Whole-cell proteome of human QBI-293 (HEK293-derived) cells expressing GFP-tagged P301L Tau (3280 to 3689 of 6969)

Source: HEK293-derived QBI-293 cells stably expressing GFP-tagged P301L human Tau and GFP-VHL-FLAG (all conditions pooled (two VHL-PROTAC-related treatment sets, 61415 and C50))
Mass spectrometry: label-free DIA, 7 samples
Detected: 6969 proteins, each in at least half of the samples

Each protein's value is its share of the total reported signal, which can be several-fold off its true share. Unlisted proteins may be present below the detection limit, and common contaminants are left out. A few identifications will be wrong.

YTH domain-containing protein 1 (YTHDC1): 31 ppm; Beta-1,4-glucuronyltransferase 1 (B4GAT1): 31 ppm; Large ribosomal subunit protein mL64 (GADD45GIP1): 31 ppm; Intraflagellar transport protein 140 homolog (IFT140): 31 ppm; NADH dehydrogenase [ubiquinone] 1 beta subcomplex subunit 7 (NDUFB7): 31 ppm; Dual specificity mitogen-activated protein kinase kinase 1 (MAP2K1): 31 ppm; Growth hormone-inducible transmembrane protein (GHITM): 31 ppm; Liprin-alpha-1 (PPFIA1): 31 ppm; Regulator of nonsense transcripts 2 (UPF2): 31 ppm; Endoplasmic reticulum metallopeptidase 1 (ERMP1): 31 ppm; Xaa-Pro aminopeptidase 3 (XPNPEP3): 31 ppm; Tight junction protein 1 (TJP1): 31 ppm; MAU2 chromatid cohesion factor homolog (MAU2): 30 ppm; HAUS augmin-like complex subunit 5 (HAUS5): 30 ppm; Charged multivesicular body protein 2b (CHMP2B): 30 ppm; Complex I assembly factor TIMMDC1, mitochondrial (TIMMDC1): 30 ppm.
Vacuole membrane protein 1 (VMP1): 30 ppm; Syntaxin-binding protein 3 (STXBP3): 30 ppm; Electron transfer flavoprotein-ubiquinone oxidoreductase, mitochondrial (ETFDH): 30 ppm; Sphingosine-1-phosphate lyase 1 (SGPL1): 30 ppm; Splicing factor YJU2 (YJU2): 30 ppm; Ubiquinone biosynthesis monooxygenase COQ6, mitochondrial (COQ6): 30 ppm; Serine/threonine-protein kinase RIO1 (RIOK1): 30 ppm; AP-3 complex subunit sigma-2 (AP3S2): 30 ppm; tRNA (cytosine(72)-C(5))-methyltransferase NSUN6 (NSUN6): 30 ppm; Serine/threonine-protein kinase greatwall (MASTL): 30 ppm; Large ribosomal subunit protein uL3m (MRPL3): 30 ppm; RNA polymerase II subunit A C-terminal domain phosphatase SSU72 (SSU72): 30 ppm; Lipoma-preferred partner (LPP): 30 ppm; PITH domain-containing protein 1 (PITHD1): 30 ppm; Mitochondrial potassium channel (CCDC51): 30 ppm; Protein PRR14L (PRR14L): 30 ppm.
Ataxin-3 (ATXN3): 30 ppm; Small ribosomal subunit protein bS21m (MRPS21): 30 ppm; Cell surface glycoprotein MUC18 (MCAM): 30 ppm; E3 ubiquitin-protein ligase RNF114 (RNF114): 30 ppm; Proline-rich protein PRCC (PRCC): 30 ppm; Large ribosomal subunit protein uL16m (MRPL16): 30 ppm; Atypical kinase COQ8A, mitochondrial (COQ8A): 30 ppm; SAFB-like transcription modulator (SLTM): 30 ppm; Set1/Ash2 histone methyltransferase complex subunit ASH2 (ASH2L): 30 ppm; Spastin (SPAST): 30 ppm; Methionine synthase (MTR): 30 ppm; LIM domain-containing protein 1 (LIMD1): 30 ppm; Soluble lamin-associated protein of 75 kDa (FAM169A): 30 ppm; FLYWCH-type zinc finger-containing protein 1 (FLYWCH1): 30 ppm; Suppressor APC domain-containing protein 2 (SAPCD2): 30 ppm; Ataxin-2 (ATXN2): 30 ppm.
Alanine aminotransferase 2 (GPT2): 30 ppm; Protein spinster homolog 1 (SPNS1): 30 ppm; sn-1-specific diacylglycerol lipase ABHD11 (ABHD11): 30 ppm; Pyruvate dehydrogenase phosphatase regulatory subunit, mitochondrial (PDPR): 30 ppm; RNA-binding protein 34 (RBM34): 30 ppm; Myosin phosphatase Rho-interacting protein (MPRIP): 30 ppm; Synapse-associated protein 1 (SYAP1): 30 ppm; Sodium-dependent multivitamin transporter (SLC5A6): 30 ppm; Protein-lysine N-trimethyltransferase SMYD5 (SMYD5): 30 ppm; Phosphatidylcholine transfer protein (PCTP): 30 ppm; Centrosomal protein of 290 kDa (CEP290): 30 ppm; Tyrosine-protein kinase Fyn (FYN): 30 ppm; Tubulin beta-1 chain (TUBB1): 30 ppm; Transmembrane protein 65 (TMEM65): 30 ppm; Peroxisomal acyl-coenzyme A oxidase 1 (ACOX1): 30 ppm; Protein numb homolog (NUMB): 30 ppm.
Apolipoprotein L2 (APOL2): 30 ppm; Condensin-2 complex subunit D3 (NCAPD3): 30 ppm; Intraflagellar transport protein 20 homolog (IFT20): 30 ppm; tRNA (guanine(10)-N(2))-methyltransferase TRMT11 (TRMT11): 30 ppm; Rapamycin-insensitive companion of mTOR (RICTOR): 30 ppm; Helicase SRCAP (SRCAP): 30 ppm; 3-ketoacyl-CoA thiolase, peroxisomal (ACAA1): 30 ppm; Small ribosomal subunit protein uS12m (MRPS12): 30 ppm; 5-cytosine rRNA methyltransferase NSUN4 (NSUN4): 30 ppm; Ubiquitin-conjugating enzyme E2 L3 (UBE2L3): 29 ppm; Serine/threonine-protein kinase 24 (STK24): 29 ppm; E3 ISG15--protein ligase HERC5 (HERC5): 29 ppm; Lysine-specific demethylase 2A (KDM2A): 29 ppm; Selenocysteine-specific elongation factor (EEFSEC): 29 ppm; TBC1 domain family member 23 (TBC1D23): 29 ppm; Probable N-acetyltransferase 14 (NAT14): 29 ppm.
Cytoplasmic dynein 2 heavy chain 1 (DYNC2H1): 29 ppm; SRSF protein kinase 2 (SRPK2): 29 ppm; Pleckstrin homology domain-containing family A member 5 (PLEKHA5): 29 ppm; Arfaptin-1 (ARFIP1): 29 ppm; Propionyl-CoA carboxylase beta chain, mitochondrial (PCCB): 29 ppm; rRNA-processing protein FCF1 homolog (FCF1): 29 ppm; Conserved oligomeric Golgi complex subunit 6 (COG6): 29 ppm; Probable glutathione peroxidase 8 (GPX8): 29 ppm; TOM1-like protein 1 (TOM1L1): 29 ppm; SURP and G-patch domain-containing protein 2 (SUGP2): 29 ppm; Outer kinetochore KNL1 complex subunit ZWINT (ZWINT): 29 ppm; Aminoacylase-1 (ACY1): 29 ppm; Lipid droplet-regulating VLDL assembly factor AUP1 (AUP1): 29 ppm; Adenosine 5'-monophosphoramidase HINT3 (HINT3): 29 ppm; Utrophin (UTRN): 29 ppm; U3 small nucleolar ribonucleoprotein protein MPP10 (MPHOSPH10): 29 ppm.
Coiled-coil domain-containing protein 127 (CCDC127): 29 ppm; Tetratricopeptide repeat protein 5 (TTC5): 29 ppm; NADH dehydrogenase [ubiquinone] 1 alpha subcomplex assembly factor 4 (NDUFAF4): 29 ppm; Phosphofurin acidic cluster sorting protein 1 (PACS1): 29 ppm; NF-X1-type zinc finger protein NFXL1 (NFXL1): 29 ppm; Probable ATP-dependent RNA helicase DDX41 (DDX41): 29 ppm; SWI/SNF-related matrix-associated actin-dependent regulator of chromatin subfamily A containing DEAD/H box 1 (SMARCAD1): 29 ppm; Mitotic-spindle organizing protein 1 (MZT1): 29 ppm; Cytoplasmic dynein 1 light intermediate chain 2 (DYNC1LI2): 29 ppm; RUN and FYVE domain-containing protein 1 (RUFY1): 29 ppm; Ras-related protein Rab-4A (RAB4A): 29 ppm; Lipopolysaccharide-responsive and beige-like anchor protein (LRBA): 29 ppm; Methylcrotonoyl-CoA carboxylase subunit alpha, mitochondrial (MCCC1): 29 ppm; Regulator of nonsense transcripts 3B (UPF3B): 29 ppm; Beta-galactosidase (GLB1): 29 ppm; Endoribonuclease Dicer (DICER1): 29 ppm.
Septin-10 (SEPTIN10): 29 ppm; E3 ubiquitin-protein ligase RNF138 (RNF138): 29 ppm; Volume-regulated anion channel subunit LRRC8E (LRRC8E): 29 ppm; Kinesin-like protein KIFC1 (KIFC1): 29 ppm; Pleiotropic regulator 1 (PLRG1): 29 ppm; E3 ubiquitin-protein ligase CBL (CBL): 29 ppm; Regulatory-associated protein of mTOR (RPTOR): 29 ppm; Equilibrative nucleoside transporter 1 (SLC29A1): 29 ppm; Nuclear envelope pore membrane protein POM 121C (POM121C/POM121): 29 ppm; CUE domain-containing protein 2 (CUEDC2): 29 ppm; Chromodomain-helicase-DNA-binding protein 1 (CHD1): 29 ppm; EEF1A lysine methyltransferase 4 (EEF1AKMT4): 29 ppm; A-kinase anchor protein 1, mitochondrial (AKAP1): 29 ppm; Sphingomyelin phosphodiesterase 4 (SMPD4): 29 ppm; Threonine synthase-like 1 (THNSL1): 29 ppm; Ras-related protein Rab-6B (RAB6B): 29 ppm.
Torsin-3A (TOR3A): 29 ppm; Golgi integral membrane protein 4 (GOLIM4): 29 ppm; Synaptojanin-2-binding protein (SYNJ2BP): 29 ppm; Interferon-induced protein with tetratricopeptide repeats 5 (IFIT5): 29 ppm; Transformation/transcription domain-associated protein (TRRAP): 29 ppm; Nuclear factor NF-kappa-B p105 subunit (NFKB1): 29 ppm; LIM domain only protein 7 (LMO7): 29 ppm; F-box only protein 3 (FBXO3): 29 ppm; MAP kinase-activating death domain protein (MADD): 29 ppm; Mitochondrial fission factor (MFF): 29 ppm; Eukaryotic translation initiation factor 2D (EIF2D): 29 ppm; ADP-ribosylation factor-binding protein GGA1 (GGA1): 29 ppm; Threonylcarbamoyladenosine tRNA methylthiotransferase (CDKAL1): 29 ppm; General transcription factor IIH subunit 3 (GTF2H3): 28 ppm; Ribosomal protein S6 kinase beta-2 (RPS6KB2): 28 ppm; Mitochondrial carnitine/acylcarnitine carrier protein (SLC25A20): 28 ppm.
V-type proton ATPase 116 kDa subunit a 2 (ATP6V0A2): 28 ppm; EKC/KEOPS complex subunit LAGE3 (LAGE3): 28 ppm; F-box only protein 7 (FBXO7): 28 ppm; Glutathione S-transferase Mu 3 (GSTM3): 28 ppm; Abasic site processing protein HMCES (HMCES): 28 ppm; Ras-related protein Ral-A (RALA): 28 ppm; Protein regulator of cytokinesis 1 (PRC1): 28 ppm; Chitinase domain-containing protein 1 (CHID1): 28 ppm; DnaJ homolog subfamily C member 8 (DNAJC8): 28 ppm; Natural resistance-associated macrophage protein 2 (SLC11A2): 28 ppm; Ubiquitin carboxyl-terminal hydrolase 13 (USP13): 28 ppm; Zinc finger protein 384 (ZNF384): 28 ppm; Spliceosome-associated protein CWC27 homolog (CWC27): 28 ppm; Uncharacterized protein C3orf38 (C3orf38): 28 ppm; Acid ceramidase (ASAH1): 28 ppm; Zinc finger and BTB domain-containing protein 10 (ZBTB10): 28 ppm.
Zinc finger protein 512 (ZNF512): 28 ppm; MICAL-like protein 1 (MICALL1): 28 ppm; Gem-associated protein 7 (GEMIN7): 28 ppm; Pentatricopeptide repeat-containing protein 1, mitochondrial (PTCD1): 28 ppm; SR-related and CTD-associated factor 8 (SCAF8): 28 ppm; Aldo-keto reductase family 1 member B10 (AKR1B10): 28 ppm; Asparaginyl-tRNA synthetase (NARS2): 28 ppm; NBAS subunit of NRZ tethering complex (NBAS): 28 ppm; Iron-sulfur cluster assembly factor IBA57, mitochondrial (IBA57): 28 ppm; Nonsense-mediated mRNA decay factor SMG8 (SMG8): 28 ppm; Exocyst complex component 4 (EXOC4): 28 ppm; Protein CUSTOS (CUSTOS): 28 ppm; Cytokine receptor-like factor 3 (CRLF3): 28 ppm; Chromobox protein homolog 8 (CBX8): 28 ppm; Methylglutaconyl-CoA hydratase, mitochondrial (AUH): 28 ppm; Thioredoxin-like protein 4A (TXNL4A): 28 ppm.
Ubiquitin carboxyl-terminal hydrolase 19 (USP19): 28 ppm; Phosphatidylserine synthase 2 (PTDSS2): 28 ppm; Elongation factor-like GTPase 1 (EFL1): 28 ppm; Heme oxygenase 1 (HMOX1): 28 ppm; E3 ubiquitin-protein ligase NEDD4-like (NEDD4L): 28 ppm; Sideroflexin-2 (SFXN2): 28 ppm; 28S rRNA (uridine-N(3))-methyltransferase (SPOUT1): 28 ppm; PH domain leucine-rich repeat-containing protein phosphatase 1 (PHLPP1): 28 ppm; Small subunit processome component 20 homolog (UTP20): 28 ppm; Mediator of RNA polymerase II transcription subunit 15 (MED15): 28 ppm; Ribonuclease P protein subunit p38 (RPP38): 28 ppm; Mitochondrial ribosome-associated GTPase 1 (MTG1): 28 ppm; ORM1-like protein 3 (ORMDL3/ORMDL1): 28 ppm; Zinc finger protein 768 (ZNF768): 28 ppm; Mitochondrial genome maintenance exonuclease 1 (MGME1): 28 ppm; Golgi-specific brefeldin A-resistance guanine nucleotide exchange factor 1 (GBF1): 28 ppm.
Leukocyte elastase inhibitor (SERPINB1): 28 ppm; Chondroitin sulfate proteoglycan 4 (CSPG4): 28 ppm; AT-rich interactive domain-containing protein 3A (ARID3A): 28 ppm; Threonylcarbamoyl-AMP synthase (YRDC): 28 ppm; Small VCP/p97-interacting protein (SVIP): 28 ppm; WD repeat-containing protein 41 (WDR41): 28 ppm; Secretory carrier-associated membrane protein 1 (SCAMP1): 28 ppm; DnaJ homolog subfamily C member 17 (DNAJC17): 28 ppm; Serine/threonine-protein kinase Nek9 (NEK9): 28 ppm; Ufm1-specific protease 2 (UFSP2): 28 ppm; Rho-associated protein kinase 2 (ROCK2): 28 ppm; Aldehyde dehydrogenase family 3 member A2 (ALDH3A2): 28 ppm; Peroxisomal bifunctional enzyme (EHHADH): 28 ppm; Dihydroxyacetone phosphate acyltransferase (GNPAT): 28 ppm; Probable E3 ubiquitin-protein ligase IRF2BPL (IRF2BPL): 28 ppm; COUP transcription factor 2 (NR2F2): 28 ppm.
ATPase family gene 2 protein homolog A (AFG2A): 28 ppm; eEF1A lysine and N-terminal methyltransferase (METTL13): 28 ppm; Nucleoside diphosphate kinase 6 (NME6): 28 ppm; RNA/RNP complex-1-interacting phosphatase (DUSP11): 28 ppm; Glycerophosphodiester phosphodiesterase 1 (GDE1): 28 ppm; Centrosomal protein of 170 kDa (CEP170): 28 ppm; Protein O-glucosyltransferase 1 (POGLUT1): 28 ppm; Ribosomal RNA-processing protein 8 (RRP8): 28 ppm; FAST kinase domain-containing protein 2, mitochondrial (FASTKD2): 28 ppm; Inverted formin-2 (INF2): 28 ppm; Focal adhesion kinase 1 (PTK2): 28 ppm; Renin receptor (ATP6AP2): 28 ppm; Very long chain fatty acid elongase 1 (ELOVL1): 28 ppm; Structural maintenance of chromosomes protein 6 (SMC6): 27 ppm; Guanine nucleotide-binding protein G(i) subunit alpha-1 (GNAI1): 27 ppm; E3 ubiquitin-protein ligase XIAP (XIAP): 27 ppm.
DNA replication complex GINS protein PSF1 (GINS1): 27 ppm; Endoplasmic reticulum-Golgi intermediate compartment protein 3 (ERGIC3): 27 ppm; GTPase KRas (KRAS): 27 ppm; Glypican-1 (GPC1): 27 ppm; tRNA N6-adenosine threonylcarbamoyltransferase (OSGEP): 27 ppm; BTB/POZ domain-containing adapter for CUL3-mediated RhoA degradation protein 2 (TNFAIP1): 27 ppm; Protein VAC14 homolog (VAC14): 27 ppm; Vacuolar protein sorting-associated protein 16 homolog (VPS16): 27 ppm; CREB-regulated transcription coactivator 1 (CRTC1): 27 ppm; Ubiquitin-conjugating enzyme E2 R1 (CDC34): 27 ppm; Kinesin-like protein KIF22 (KIF22): 27 ppm; Pre-mRNA-splicing factor ATP-dependent RNA helicase PRP16 (DHX38): 27 ppm; Erythroid differentiation-related factor 1 (EDRF1): 27 ppm; Probable U3 small nucleolar RNA-associated protein 11 (UTP11): 27 ppm; NAD-dependent protein deacetylase sirtuin-2 (SIRT2): 27 ppm; N-acetylglucosamine-6-phosphate deacetylase (AMDHD2): 27 ppm.
Lysosome-associated membrane glycoprotein 2 (LAMP2): 27 ppm; RNA-binding protein 27 (RBM27): 27 ppm; Integrin alpha-5 (ITGA5): 27 ppm; WD repeat-containing protein 54 (WDR54): 27 ppm; Endoplasmic reticulum-Golgi intermediate compartment protein 1 (ERGIC1): 27 ppm; Syntaxin-binding protein 4 (STXBP4): 27 ppm; Ran guanine nucleotide release factor (RANGRF): 27 ppm; Serine/threonine-protein kinase MRCK beta (CDC42BPB): 27 ppm; Coiled-coil-helix-coiled-coil-helix domain-containing protein 5 (CHCHD5): 27 ppm; Ubiquitin carboxyl-terminal hydrolase 34 (USP34): 27 ppm; Mediator of RNA polymerase II transcription subunit 17 (MED17): 27 ppm; BCL-6 corepressor (BCOR): 27 ppm; Activating signal cointegrator 1 complex subunit 2 (ASCC2): 27 ppm; Transportin-2 (TNPO2): 27 ppm; E3 ubiquitin-protein ligase Hakai (CBLL1): 27 ppm; DNA damage-binding protein 2 (DDB2): 27 ppm.
Zinc finger protein 346 (ZNF346): 27 ppm; Integrator complex subunit 9 (INTS9): 27 ppm; Transforming acidic coiled-coil-containing protein 3 (TACC3): 27 ppm; Methionine--tRNA ligase, mitochondrial (MARS2): 27 ppm; Glycerol-3-phosphate acyltransferase 4 (GPAT4): 27 ppm; YTH domain-containing family protein 2 (YTHDF2): 27 ppm; 5'-AMP-activated protein kinase subunit gamma-1 (PRKAG1): 27 ppm; Rab GTPase-binding effector protein 2 (RABEP2): 27 ppm; Protein SDA1 homolog (SDAD1): 27 ppm; Engulfment and cell motility protein 2 (ELMO2): 27 ppm; Diphosphoinositol polyphosphate phosphohydrolase 3-beta (NUDT11): 27 ppm; Protein SCAF11 (SCAF11): 27 ppm; FAST kinase domain-containing protein 4 (TBRG4): 27 ppm; Recombining binding protein suppressor of hairless (RBPJ): 27 ppm; Phosphatidylglycerophosphatase and protein-tyrosine phosphatase 1 (PTPMT1): 27 ppm; Histone-lysine N-methyltransferase NSD3 (NSD3): 27 ppm.
Disintegrin and metalloproteinase domain-containing protein 10 (ADAM10): 27 ppm; Dual specificity mitogen-activated protein kinase kinase 7 (MAP2K7): 27 ppm; Mitochondrial fission regulator 1 (MTFR1): 27 ppm; Protein OS-9 (OS9): 27 ppm; Tonsoku-like protein (TONSL): 27 ppm; Plexin-B2 (PLXNB2): 27 ppm; Mediator of RNA polymerase II transcription subunit 16 (MED16): 27 ppm; GPN-loop GTPase 1 (GPN1): 27 ppm; Small ubiquitin-related modifier 2 (SUMO2): 27 ppm; Arginyl-tRNA--protein transferase 1 (ATE1): 27 ppm; Transcription initiation factor IIA subunit 1 (GTF2A1): 27 ppm; Lysocardiolipin acyltransferase 1 (LCLAT1): 27 ppm; Ceramide transfer protein (CERT1): 27 ppm; E3 ubiquitin-protein ligase TRIM32 (TRIM32): 27 ppm; Glycogenin-1 (GYG1): 27 ppm; Origin recognition complex subunit 6 (ORC6): 27 ppm.
Histone PARylation factor 1 (HPF1): 27 ppm; Procollagen-lysine,2-oxoglutarate 5-dioxygenase 2 (PLOD2): 27 ppm; Alpha-1,6-mannosyl-glycoprotein 2-beta-N-acetylglucosaminyltransferase (MGAT2): 27 ppm; Prolyl 4-hydroxylase subunit alpha-2 (P4HA2): 26 ppm; Ras GTPase-activating-like protein IQGAP2 (IQGAP2): 26 ppm; Delta(24)-sterol reductase (DHCR24): 26 ppm; Mediator of RNA polymerase II transcription subunit 18 (MED18): 26 ppm; Dynactin subunit 6 (DCTN6): 26 ppm; Mitochondrial intermediate peptidase (MIPEP): 26 ppm; Serine palmitoyltransferase 2 (SPTLC2): 26 ppm; V-type proton ATPase subunit S1 (ATP6AP1): 26 ppm; Glutamyl-tRNA(Gln) amidotransferase subunit B, mitochondrial (GATB): 26 ppm; Large ribosomal subunit protein mL63 (MRPL57): 26 ppm; Conserved oligomeric Golgi complex subunit 5 (COG5): 26 ppm; CCR4-NOT transcription complex subunit 7 (CNOT7): 26 ppm; COMM domain-containing protein 6 (COMMD6): 26 ppm.
ATP-dependent RNA helicase DHX29 (DHX29): 26 ppm; F-box-like/WD repeat-containing protein TBL1X (TBL1X/TBL1XR1): 26 ppm; Lipid droplet-associated hydrolase (LDAH): 26 ppm; E3 ubiquitin-protein ligase synoviolin (SYVN1): 26 ppm; Serine/threonine-protein kinase VRK3 (VRK3): 26 ppm; Phosphopantothenate--cysteine ligase (PPCS): 26 ppm; Epidermal growth factor receptor substrate 15-like 1 (EPS15L1): 26 ppm; Kinesin-like protein KIF1B (KIF1B): 26 ppm; Membrane-bound acylglycerophosphatidylinositol O-acyltransferase MBOAT7 (MBOAT7): 26 ppm; Activating transcription factor 7-interacting protein 1 (ATF7IP): 26 ppm; Protein adenylyltransferase SelO, mitochondrial (SELENOO): 26 ppm; FK506-binding protein 15 (FKBP15): 26 ppm; Receptor-interacting serine/threonine-protein kinase 2 (RIPK2): 26 ppm; Erlin-1 (ERLIN1): 26 ppm; RNA-binding protein 7 (RBM7): 26 ppm; RING finger protein 214 (RNF214): 26 ppm.
Catechol O-methyltransferase domain-containing protein 1 (COMTD1): 26 ppm; Saccharopine dehydrogenase-like oxidoreductase (SCCPDH): 26 ppm; Conserved oligomeric Golgi complex subunit 1 (COG1): 26 ppm; Dihydropyrimidinase-related protein 4 (DPYSL4): 26 ppm; Myotubularin-related protein 5 (SBF1): 26 ppm; Protein Njmu-R1 (C17orf75): 26 ppm; Tetratricopeptide repeat protein 27 (TTC27): 26 ppm; Protein HEXIM1 (HEXIM1): 26 ppm; Xyloside xylosyltransferase 1 (XXYLT1): 26 ppm; Transcription initiation factor IIE subunit beta (GTF2E2): 26 ppm; Ubiquitin-ribosomal protein eL40 fusion protein (UBA52): 26 ppm; Vacuolar protein sorting-associated protein 26C (VPS26C): 26 ppm; Vesicle transport protein SFT2C (SFT2D3): 26 ppm; Histone-lysine N-methyltransferase SETD7 (SETD7): 26 ppm; Sialidase-1 (NEU1): 26 ppm; Target of EGR1 protein 1 (TOE1): 26 ppm.
SLAIN motif-containing protein 2 (SLAIN2): 26 ppm; NF-kappa-B-activating protein (NKAP): 26 ppm; Tight junction protein 2 (TJP2): 26 ppm; Probable ATP-dependent RNA helicase DDX10 (DDX10): 26 ppm; Desumoylating isopeptidase 1 (DESI1): 26 ppm; S1 RNA-binding domain-containing protein 1 (SRBD1): 26 ppm; Ubiquitin carboxyl-terminal hydrolase 11 (USP11): 26 ppm; NCK-interacting protein with SH3 domain (NCKIPSD): 26 ppm; Glutamine and serine-rich protein 1 (QSER1): 26 ppm; Protein ARK2N (ARK2N): 26 ppm; DNA-directed RNA polymerase III subunit RPC10 (POLR3K): 26 ppm; GDP-L-fucose synthase (GFUS): 26 ppm; ATP-dependent RNA helicase DDX24 (DDX24): 26 ppm; DNA helicase B (HELB): 26 ppm; Rho GTPase-activating protein 35 (ARHGAP35): 26 ppm; Protein phosphatase 1 regulatory subunit 14C (PPP1R14C): 26 ppm.
5'-nucleotidase domain-containing protein 3 (NT5DC3): 26 ppm; Steroid receptor RNA activator 1 (SRA1): 26 ppm; WD repeat-containing protein 74 (WDR74): 26 ppm; Histone-lysine N-methyltransferase EHMT1 (EHMT1): 26 ppm; Ankyrin repeat and SOCS box protein 6 (ASB6): 26 ppm; Multidrug resistance-associated protein 1 (ABCC1): 26 ppm; Replication termination factor 2 (RTF2): 26 ppm; tRNA (guanine(37)-N(1))-methyltransferase (TRMT5): 26 ppm; Volume-regulated anion channel subunit LRRC8C (LRRC8C): 26 ppm; Acyl-CoA-binding domain-containing protein 5 (ACBD5): 26 ppm; Probable arginine--tRNA ligase, mitochondrial (RARS2): 26 ppm; Intracellular hyaluronan-binding protein 4 (HABP4): 26 ppm; Mitochondrial import inner membrane translocase subunit Tim17-B (TIMM17B): 26 ppm; Signal-induced proliferation-associated protein 1 (SIPA1): 26 ppm; U4/U6.U5 small nuclear ribonucleoprotein 27 kDa protein (SNRNP27): 26 ppm; Delta-aminolevulinic acid dehydratase (ALAD): 25 ppm.
Arpin (ARPIN): 25 ppm; Triple functional domain protein (TRIO): 25 ppm; GATOR2 complex protein MIOS (MIOS): 25 ppm; Testis-expressed protein 264 (TEX264): 25 ppm; Bromodomain-containing protein 1 (BRD1): 25 ppm; Galectin-related protein (LGALSL): 25 ppm; GPI-anchor transamidase component PIGT (PIGT): 25 ppm; Crk-like protein (CRKL): 25 ppm; ASNSD1 upstream open reading frame protein (ASDURF): 25 ppm; Mitochondrial import inner membrane translocase subunit TIM16 (PAM16): 25 ppm; Rab9 effector protein with kelch motifs (RABEPK): 25 ppm; tRNA (adenine(58)-N(1))-methyltransferase catalytic subunit TRMT61A (TRMT61A): 25 ppm; Rho-associated protein kinase 1 (ROCK1): 25 ppm; STARD3 N-terminal-like protein (STARD3NL): 25 ppm; ATP-binding cassette sub-family A member 2 (ABCA2): 25 ppm; Twisted gastrulation protein homolog 1 (TWSG1): 25 ppm.
Cell death regulator Aven (AVEN): 25 ppm; ATPase family AAA domain-containing protein 2 (ATAD2): 25 ppm; Kinesin-like protein KIF3A (KIF3A): 25 ppm; Guanosine-3',5'-bis(diphosphate) 3'-pyrophosphohydrolase MESH1 (HDDC3): 25 ppm; Ubiquitin-conjugating enzyme E2 C (UBE2C): 25 ppm; M-phase phosphoprotein 8 (MPHOSPH8): 25 ppm; DNA-directed RNA polymerase III subunit RPC5 (POLR3E): 25 ppm; Tetratricopeptide repeat protein 33 (TTC33): 25 ppm; Ribosomal protein S6 kinase alpha-1 (RPS6KA1): 25 ppm; Condensin-2 complex subunit H2 (NCAPH2): 25 ppm; E3 ubiquitin-protein ligase RBBP6 (RBBP6): 25 ppm; NOP protein chaperone 1 (NOPCHAP1): 25 ppm; Apoptotic protease-activating factor 1 (APAF1): 25 ppm; Early endosome antigen 1 (EEA1): 25 ppm; Zinc finger protein ZIC 2 (ZIC2): 25 ppm; ARF GTPase-activating protein GIT2 (GIT2): 25 ppm.
Kelch domain-containing protein 4 (KLHDC4): 25 ppm; Kinesin-like protein KIF18B (KIF18B): 25 ppm; B-cell lymphoma/leukemia 10 (BCL10): 25 ppm; Integrator complex subunit 7 (INTS7): 25 ppm; PHD finger protein 10 (PHF10): 25 ppm; Disks large homolog 1 (DLG1): 25 ppm; Protein archease (ZBTB8OS): 25 ppm; Paxillin (PXN): 25 ppm; Ribonuclease T2 (RNASET2): 25 ppm; Glucose 1,6-bisphosphate synthase (PGM2L1): 25 ppm.